Gimap4 GTPase IMAP family member 4, Rattus norvegicus

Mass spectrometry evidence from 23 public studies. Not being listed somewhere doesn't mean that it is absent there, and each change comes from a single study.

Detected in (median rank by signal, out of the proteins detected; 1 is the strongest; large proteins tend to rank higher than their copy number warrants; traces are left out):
• lung	#480 of 5100 (3 studies, 460 to 620)
• spleen	#640 of 2600 (1 study)
• left ventricle	#1100 of 5400 (1 study)
• thymus	#1000 of 3800 (1 study)
• right ventricle	#1200 of 5300 (1 study)
• glomerulus	#1400 of 6200 (1 study)
• heart ventricle	#860 of 2100 (1 study)
• heart left ventricle	#1200 of 3300 (4 studies, 800 to 1500)
• right atrium	#1600 of 5700 (1 study)
• left atrium	#1800 of 5600 (1 study)
• heart	#1700 of 4200 (9 studies, middle half 1100 to 1900)
• skeletal muscle	#1900 of 3400 (1 study)
• cardiomyocytes	#2300 of 4000 (1 study)
• kidney tubules	#2800 of 5900 (1 study)
• kidney	#3600 of 6200 (4 studies, 1800 to 4800)
• neurointermediate lobe of pituitary	#4300 of 7400 (2 studies, 3500 to 5000)

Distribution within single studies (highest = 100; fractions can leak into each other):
• left ventricle 100, right ventricle 98, right atrium 54, left atrium 45
• lung 100, spleen 60, heart 41, skeletal muscle 12, down to testis 2
• lung 100, skeletal muscle 21, kidney 13, testis 2

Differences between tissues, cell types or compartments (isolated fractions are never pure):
• kidney vs lung [Rattus norvegicus]: 9.3-fold lower (n=8, technical repeats)
• tubules vs glomeruli, after ex vivo perifusion [Rattus norvegicus]: 4.3-fold lower (n=3)
• left atrium vs left ventricle [heart tissue of rats]: 2.2-fold lower (n=3)
• lung vs kidney [Rattus norvegicus]: 7-fold higher (n=4)
• right atrium vs right ventricle [heart tissue of rats]: 1.7-fold lower (n=3)
• skeletal muscle vs heart [Rattus norvegicus]: 2.7-fold lower (n=8, technical repeats)
• leg muscle vs kidney [Rattus norvegicus]: 1.7-fold higher (n=4)